# Mus musculus Slc4a3 – Anion exchange protein 3

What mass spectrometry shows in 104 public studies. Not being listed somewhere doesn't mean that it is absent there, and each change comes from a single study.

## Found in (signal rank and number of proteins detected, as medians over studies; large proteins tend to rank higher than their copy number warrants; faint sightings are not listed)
thalamus [rank 2500 of 8800 (1 study)]
corpus callosum [rank 2000 of 5100 (2 studies, 1100 to 2800)]
striatum [rank 2300 of 6100 (6 studies, 2000 to 4200)]
hypothalamus [rank 2500 of 6300 (5 studies, 2100 to 3100)]
heart [rank 2200 of 4800 (9 studies, middle half 1800 to 2900)]
ventral tegmental area [rank 1900 of 3200 (1 study)]
neural retina [rank 2700 of 6200 (2 studies, 2000 to 3300)]
retina [rank 2500 of 5400 (6 studies, 1900 to 3100)]
brain [rank 2700 of 6000 (23 studies, middle half 2200 to 3100)]
cardiomyocytes [rank 2800 of 5800 (2 studies, 2200 to 3400)]
cerebral cortex [rank 3100 of 6600 (7 studies, 1600 to 3500)]
right ventricle [rank 2600 of 4800 (2 studies, 2600 to 2700)]
kidney glomerulus [rank 3600 of 8800 (1 study)]
hippocampus [rank 2900 of 5300 (19 studies, middle half 2400 to 3600)]
left ventricle [rank 2700 of 4800 (3 studies, 2700 to 2800)]
prefrontal cortex [rank 3500 of 6200 (3 studies, 3300 to 3600)]
cortical GFP-negative cells [rank 3100 of 4700 (1 study)]
frontal cortex [rank 3300 of 5400 (2 studies, 2400 to 4200)]
hippocampal neurons [rank 4100 of 8000 (1 study)]
dentate gyrus [rank 3200 of 4700 (1 study)]
liver [rank 4200 of 7800 (3 studies, 3600 to 5900)]
heart left ventricle [rank 3400 of 5100 (1 study)]
cerebellum [rank 3900 of 6500 (4 studies, 2700 to 4500)]
kidney [rank 5000 of 8200 (2 studies, 3700 to 6200)]
cortical neurons [rank 5300 of 8600 (1 study)]
primary neurons [rank 6000 of 9200 (1 study)]

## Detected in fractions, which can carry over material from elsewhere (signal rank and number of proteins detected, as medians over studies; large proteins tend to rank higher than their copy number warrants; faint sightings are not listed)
brain, membranes [rank 540 of 4300 (2 studies, 510 to 570)]
retina, membranes [rank 1100 of 4200 (1 study)]

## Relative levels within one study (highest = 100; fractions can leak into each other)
brain 100, liver 32, kidney 29
brain 100, liver 30, kidney 25

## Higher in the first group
4 weeks vs 1 week of age, in brain of C57BL/6J mice: 1.7× (n=9)
14-week-old vs 4-week-old females, in sciatic nerve of C57BL/6J mice: 1.7× (n=3)

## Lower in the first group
heterozygous Chchd10 mutant knock-in vs wild type, in heart tissue of mice: 1.5× (n=4)
Pkp2 conditional knockout vs control, in right ventricle of mice: 1.9× (n=5)

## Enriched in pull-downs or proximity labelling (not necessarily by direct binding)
anti-RBM5 rabbit antibody pull-down vs no-antibody control, wild type, in brain tissue of wild-type and R6/2 Huntington's disease model mice, co-immunoprecipitation: quantified only in WT RBM5 rabbit Ab (n=4)

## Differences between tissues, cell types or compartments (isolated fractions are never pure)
isolated brain endothelial cells vs full brain tissue, in Mus musculus: 4.6× lower (n=4)
dorsal spinal cord vs dorsal root ganglia, in Mus musculus: 7× higher (n=6)
kidney vs brain, in Mus musculus: 3.4× lower (n=2)
kidney vs brain, in Mus musculus: 4.1× lower (n=2)
liver vs brain, in Mus musculus: 3.2× lower (n=2)
liver vs brain, in Mus musculus: 3.4× lower (n=2)

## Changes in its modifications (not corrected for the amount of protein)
S207 phosphorylation (P16283): high KCl (56 mM, 5 min) vs low KCl (5.6 mM, 5 min), in cultured hippocampal neurons from mouse embryos (DIV21): 1.6× lower (n=4)
S296 phosphorylation (P16283): ErbB2 knock-in with ERRα knockout vs wild type, in hearts of 15-week-old male FVB mice: quantified only in KI:KO (n=5)